**Arabidopsis thaliana At2g43620, Endochitinase At2g43620**

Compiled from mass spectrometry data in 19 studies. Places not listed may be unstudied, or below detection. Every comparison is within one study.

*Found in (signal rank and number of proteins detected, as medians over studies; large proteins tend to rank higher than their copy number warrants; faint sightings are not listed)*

  seedling — no. 2400 of 4700 (7 studies, 400 to 3900)
  whole plant — no. 2500 of 4800 (4 studies, 1600 to 6800)
  root — no. 2800 of 4700 (2 studies, 1100 to 4500)

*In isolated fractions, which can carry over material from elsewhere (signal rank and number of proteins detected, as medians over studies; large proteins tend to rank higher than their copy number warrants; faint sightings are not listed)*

  leaf apoplast, apoplastic fluid (Arabidopsis thaliana with Albugo candida) — no. 66 of 2000 (1 study)
  leaf apoplast, apoplastic fluid (Arabidopsis thaliana with Albugo laibachii) — no. 71 of 2000 (1 study)
  leaf, apoplastic fluid — no. 170 of 1300 (1 study)
  leaf apoplast, apoplastic fluid — no. 230 of 1400 (2 studies, 200 to 250)
  rosette, apoplast — no. 180 of 820 (1 study)

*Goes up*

  leaves of 28-day-old Arabidopsis thaliana plants | pNHP1 line vs wild type | 4.6-fold (n=3)
  leaves of 28-day-old Arabidopsis thaliana plants | pNHP2 line vs wild type | 3.9-fold (n=3)
  apoplastic fluid from leaves of Arabidopsis thaliana | Albugo candida Nc2 infection (10 days) vs uninfected | 6-fold (n=3)
  seedlings of Arabidopsis thaliana Col-0 | 150 mM NaCl for 2 days vs untreated, in Col-0 | 5.1-fold (n=3)
  seedlings of Arabidopsis thaliana bes1-D mutant | 150 mM NaCl for 2 days vs untreated, in bes1-D | 6.1-fold (n=3)
  whole Arabidopsis thaliana plants | var1-1 mutant vs wild type, under cold stress at 12 °C | quantified only in var1 cold (n=3)
  Arabidopsis thaliana Col-0 plants | nitrogen starvation vs control with nitrogen | 2.6-fold (n=4)
  Arabidopsis thaliana plants | nitrogen starvation vs control with nitrogen, in atg8 nine-gene mutant | 1.5-fold (n=4)

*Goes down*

  Arabidopsis thaliana plants | carbon starvation vs control with carbon, in atg7 knockout | 2.9-fold (n=4)
  Arabidopsis thaliana plants | carbon starvation vs control with carbon, in atg8 nine-gene mutant | 1.8-fold (n=4)